MRPS33 Mitochondrial ribosomal protein S33 in Chlorocebus sabaeus

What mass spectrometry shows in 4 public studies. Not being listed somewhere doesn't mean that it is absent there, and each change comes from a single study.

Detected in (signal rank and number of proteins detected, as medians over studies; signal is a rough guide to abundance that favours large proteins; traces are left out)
- COS-7 cells  no. 2500 of 7900 (1 study)
- Vero E6 cells  no. 3000 of 5100 (2 studies, 1800 to 4300)
- Vero E6 cells (Chlorocebus sabaeus with Severe acute respiratory syndrome coronavirus 2)  no. 3300 of 5300 (2 studies, 2400 to 4200)